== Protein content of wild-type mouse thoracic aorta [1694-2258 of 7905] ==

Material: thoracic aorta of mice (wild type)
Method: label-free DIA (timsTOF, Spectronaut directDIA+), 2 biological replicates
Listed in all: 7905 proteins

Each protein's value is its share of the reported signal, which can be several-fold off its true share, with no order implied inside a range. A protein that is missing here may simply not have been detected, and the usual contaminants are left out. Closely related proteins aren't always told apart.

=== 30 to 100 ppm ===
Aak1
Abcb8
Abcc1
Abcf1
Abhd12
Abi1
Acap2
Acin1
Acp6
Acsf2
Acss1
Actl6a
Actr10
Actr1b
Adam10
Adamtsl4
Adcy5
Adgre5
Adprhl1
Agk
Aimp2
Ak2
Akr1b8
Akt2
Alad
Aldh1b1
Aldh1l1
Aldh1l2
Aldh3a1
Alg11
Angptl2
Ank2
Ankfy1
Ano6
Aox1
Ap3b1
Ap3d1
Apex1
Apip
Arfgap1
Arhgap29
Arhgap31
Arhgdib
Arhgef1
Arhgef17
Arhgef2
Arhgef7
Arih1
Arl6
Arl8a
Arpc1a
Arrb1
Asap2
Atad3a
Atox1
Atp11b
Atp1b2
Atp5f1d
Atp6v1e1
Bax
Bckdhb
Bclaf1
Bdh1
Bpgm
Bzw2
C1qa
C1qbp
C1qc
Cab39l
Cacybp
Cad
Calhm5
Cand2
Caprin1
Carhsp1
Carmil1
Cast
Cav3
Cbx1
Ccdc47
Ccdc88b
Cd55
Cd59a
Cdc42bpb
Cdipt
Cdk4
Cdk9
Celf2
Cenpv
Cept1
Ces1f
Cfd
Chchd6
Chd4
Chmp1a
Chpt1
Cirbp
Cisd3
Ckap5
Clasp2
Clint1
Clmp
Cltb
Cmbl
Cmpk2
Cnpy3
Colgalt1
Cops5
Coq10a
Coq6
Coq8a
Cotl1
Cpne8
Cpped1
Creld2
Crkl
Csk
Csnk1a1
Cstb
Ctbp1
Ctnnal1
Ctsa
Ctsh
Cul1
Cul2
Cul3
Cyb5r1
Cybc1
Cygb
Cyp20a1
Cyp2d22
Cyp2e1
Cyrib
Czib
Dcaf8
Dcun1d1
Ddx19a
Degs1
Denr
Derl1
Dguok
Diaph1
Diaph2
Dkc1
Dlg1
Dmpk
Dnajb1
Dnajb11
Dnajb6
Dnajc11
Dnajc3
Dock7
Dpp4
Dsg2
Dst
Dtd1
Dync1i2
Dync1li2
Ebp
Ece1
Edc4
Eif3f
Eif3j1
Eif3m
Eif4g2
Eif5
Eif5b
Eif6
Emc2
Eng
Erc1
Ermp1
Ero1a
Exoc8
F10
F9
Faf2
Fahd2a
FAM120A
Fam162a
Fam3c
Fbxo2
Fbxo6
Fech
Fermt3
Fetub
Fkbp5
Fkbp7
Fkbp8
Fstl1
Ftl1
Fubp1
Fubp3
G3bp1
G3bp2
Galnt2
Gas6
Gcdh
Gclc
Gcn1
Gda
Ghitm
Git2
Gja1
Glipr2
Gm21992
Gm27029
Gm7324
Gmds
Gmpr2
Gnpda1
Golim4
Gpam
Gpc4
Gpx8
Grb2
Gsk3b
Gsta4
Gstm7
Gstz1
Gulp1
H1-1
H6pd
Hexa
Hgs
Hint1
Hmga1
Hmgb2
Hnrnph3
Hras
Hsd11b1
Hspa12a
Hspa12b
Huwe1
Icam1
Icam2
Igha
Ighv1-62-2
Ighv1-78
Igkv14-111
Igkv4-57
Igkv6-17
Igkv8-27
Iglv1
Igsf8
Ikbip
Ilf2
Ilvbl
Inpp4a
Ipo7
Irag1
Isoc2a
Ist1
Itga2b
Itih3
Jam3
Jchain
Kank1
Kctd10
Kctd12
Khdrbs1
Kpna4
Ktn1
Kyat3
L3hypdh
Lamb1
Lars1
Lbr
Lclat1
Lgals3
Lgals9
Lima1
Limch1
Limd1
Lin7c
Lmf2
Lrrc47
Lsm6
Ltbp3
Luc7l2
Macf1
Magoh
Map7d1
Mapre1
Mapre3
Mark2
Mars1
Marveld1
Mat2b
Mecr
Megf6
Memo1
Metap2
Mical3
Micos13
Mink1
Mob1b/Mob1a
Mob4
Mogs
Mpi
Mprip
Mpz
Mrps9
Mt2
Mta2
Mtco1
Mthfd1l
Mtnd5
Myg1
Myh4
Myo1f
Naa15
Naalad2
Naglu
Naprt
Naxe
Ncln
Ncstn
Ndufa6
Ndufaf2
Ndufb7
Nefm
Nfkb1
Nipsnap1
Nipsnap3b
Nlrx1
Nme3
Nmi
Nop56
Nop58
Nox4
Nploc4
Nrf1
Nrm
Nt5c3b
Nucb1
Numa1
Numb
Nup93
Nutf2
Osbpl3
P4ha1
Pabpc4
Pacsin3
Pamr1
Parp1
Pcyox1l
Pcyt1a
Pcyt2
Pdcd6
Pdcl3
Pdia5
Pdk3
Pdlim4
Pdxdc1
Pepd
Pfas
Pgp
Pgrmc1
Phgdh
Pi16
Pin1
Pip4k2a
Pkp2
Pkp4
Plekho2
Plgrkt
Plin3
Plod3
Plpp3
Pmm1
Pmpca
Podxl
Poglut1
Poglut3
Pon1
Pon2
Ppfibp1
Ppif
Ppil1
Ppm1g
Ppme1
Ppp1r12c
Ppp2r5a
Ppp2r5c
Ppp2r5d
Ppp2r5e
Ppp6c
Ppt1
Prkag1
Prkag2
Prpf8
Prpsap2
Psmb2
Psmb8
Psmd9
Pspc1
Ptgs1
Ptp4a2
Ptpra
Pttg1ip
Ptx3
Pxn
Pycr1
Pycr2
Pycr3
Ester hydrolase C11orf54 homolog (Q91V76)
QNG1
Rab22a
Rab23
Rab8b
Rad23b
Rai14
Rangap1
Rap1gds1
Rap2b
Rap2c
Rasl12
Rbbp9
Rbm14
Rbm8a
Rbp4
Rcc1
Rcc2
Rcn1
Rdh11
Rdh14
Rela
Rheb
Rplp2
Rps6ka3
Rraga
Rragc
Ryr2
S100a6
Sap18
Sar1b
Sardh
Sarnp
Sbspon
Scara3
Scin
Scpep1
Sdr39u1
Sec24b
Septin10
Serpina3m
Serpinb1a
Serpinb8
Serpind1
Serpine1
Serping1
Setd7
Sf3a1
Sf3a2
Sf3a3
Sgpl1
Sh3bgrl
Sh3bgrl3
Sin3a
Sirt2
Skic8
Slc16a1
Slc1a5
Slc25a13
Slc25a22
Slc27a1
Slc7a2
Slc8a1
Slit3
Slk
Smarca5
Smarcc1
Smarcc2
Smc1a
Smc3
Smchd1
Smpdl3b
Snrnp40
Snrpa1
Snrpe
Sntg2
Son
Sorl1
Spcs1
Src
Srp68
Srprb
Srrt
Srsf4
Srsf5
Ssc5d
Ssrp1
Stk25
Stx4
Stx7
Sub1
Sugt1
Sulf1
Sumo2
Sumo3
Suox
Supt16
Syne3
Synj2bp
Tacc2
Tapbp
Tax1bp3
Tbcb
Tcea1
Tfg
Thop1
Thrap3
Thumpd1
Tial1
Timm44
Tiprl
Tjp2
Tle3
Tmco1
Tmem104
Tmem123
Tmem167a
Tmem205
Tmem254
Tmem63a
Tmod1
Tmx4
Tnpo3
Tomm34
Top1
Top2b
Tpp2
Tprg1l
Tpt1
Trnt1
Tsg101
Tsn
Tsnax
Tspan2
Ttll12
Ttr
Tubb4a
Tyw1
U2af2
Uap1l1
Uba3
Ube2v2
Ubr4
Usp15
Usp7
Vps25
Vps4a
Vps4b
Vwa8
Wasf2
Wasl
Wdr7
Wdr82
Xirp1
Yes1
Ykt6
Zbtb20
Zc2hc1a
Zmpste24